## PDE2 Phosphodiesterase, Candida albicans

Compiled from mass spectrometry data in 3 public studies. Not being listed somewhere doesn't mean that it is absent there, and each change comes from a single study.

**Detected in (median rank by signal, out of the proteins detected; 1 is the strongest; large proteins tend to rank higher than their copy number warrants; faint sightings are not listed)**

* cultured cells [no. 2100 of 3600 (3 studies, 1100 to 2600)]

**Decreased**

* Spider medium vs YNB minimal medium [Candida albicans SC5314 cells]: 2.5× (n=4)
* gid5 deletion vs wild type [Candida albicans cells]: 1.5× (n=3)
* gid4 deletion vs wild type, before copper stress [Candida albicans cells]: 1.5× (n=3)
* gid4 deletion vs wild type, 60 min copper stress [Candida albicans cells]: 1.6× (n=2)